# Gpat2 – Glycerol-3-phosphate acyltransferase 2, mitochondrial in Rattus norvegicus [D3ZI76]

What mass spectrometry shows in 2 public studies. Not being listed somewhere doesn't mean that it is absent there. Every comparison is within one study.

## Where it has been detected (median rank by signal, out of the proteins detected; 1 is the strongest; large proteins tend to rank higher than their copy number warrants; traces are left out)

spermatocytes	rank 530 of 4300 (1 study)
spermatids	rank 650 of 4200 (1 study)
Sertoli cells	rank 2400 of 4400 (1 study)
testis	rank 3500 of 5600 (1 study)